aldose reductase (Akr1b10) in Rattus norvegicus

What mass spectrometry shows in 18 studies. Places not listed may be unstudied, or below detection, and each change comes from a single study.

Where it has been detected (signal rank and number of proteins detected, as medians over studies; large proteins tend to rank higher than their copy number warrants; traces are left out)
- NR8383 cells — rank 13 of 6000 (1 study)
- kidney tubules — rank 250 of 5900 (1 study)
- glomerulus — rank 500 of 6200 (1 study)
- PC12 cells — rank 430 of 3700 (2 studies, 31 to 840)
- left atrium — rank 770 of 5600 (1 study)
- right atrium — rank 800 of 5700 (1 study)
- left ventricle — rank 790 of 5400 (1 study)
- right ventricle — rank 880 of 5300 (1 study)
- kidney — rank 1400 of 6200 (4 studies, 750 to 2300)
- heart — rank 1400 of 5500 (4 studies, 460 to 2300)
- cardiomyocytes — rank 1700 of 5500 (1 study)
- trigeminal ganglion — rank 1600 of 4800 (1 study)
- cerebral cortex — rank 1600 of 3900 (1 study)
- testis — rank 2100 of 4400 (2 studies, 730 to 3400)
- atrial cardiomyocytes — rank 2400 of 4400 (1 study)
- bone marrow mesenchymal stromal cells — rank 3200 of 7300 (1 study)

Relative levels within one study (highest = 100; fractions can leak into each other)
- angiotumoroids 100, microvascular fragment spheroids 35, tumor cell spheroids 17

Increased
- angiotumoroid (tumor cells plus microvascular fragments) vs tumor cell spheroid, in angiotumoroids of primary rat breast tumor cells co-cultured with adipose-derived microvascular fragments in low-attachment culture vs spheroids of primary rat breast tumor cells grown in low-attachment culture: 5.7x (n=4)
- angiotumoroid (tumor cells plus microvascular fragments) vs microvascular fragment spheroid, in angiotumoroids of primary rat breast tumor cells co-cultured with adipose-derived microvascular fragments in low-attachment culture vs spheroids of rat adipose-derived microvascular fragments grown in low-attachment culture: 2.9x (n=4)

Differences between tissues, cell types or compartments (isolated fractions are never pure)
- brain vs liver, in Rattus norvegicus: quantified only in brain (n=3)
- kidney vs liver, in Rattus norvegicus: quantified only in kidney (n=3)
- tubules vs glomeruli, after ex vivo perifusion, in Rattus norvegicus: 3.2x higher (n=3)
- lung vs kidney, in Rattus norvegicus: quantified only in kidney (n=4)
- leg muscle vs kidney, in Rattus norvegicus: 1.5x lower (n=4)
- testis vs kidney, in Rattus norvegicus: 1.9x lower (n=4)